DNA polymerase (pola1) in Danio rerio [E7FB68]

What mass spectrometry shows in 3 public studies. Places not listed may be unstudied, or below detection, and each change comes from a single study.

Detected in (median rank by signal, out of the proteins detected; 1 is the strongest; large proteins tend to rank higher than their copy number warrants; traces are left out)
embryo	rank 840 of 3800 (1 study)
PAC2 cells	rank 3600 of 6400 (1 study)
larval trunk	rank 4100 of 6800 (1 study)

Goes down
day 14 (stationary phase) vs day 8 (exponential phase), in zebrafish PAC2 embryonic cell line cultured cells: 2.2-fold (n=4)
day 28 (late stationary phase) vs day 4 (early exponential phase), in zebrafish PAC2 embryonic cell line cultured cells: 6.6-fold (n=3)
day 18 (early stationary phase) vs day 7 (mid-exponential phase), in zebrafish PAC2 embryonic cell line cultured cells: 5.2-fold (n=3)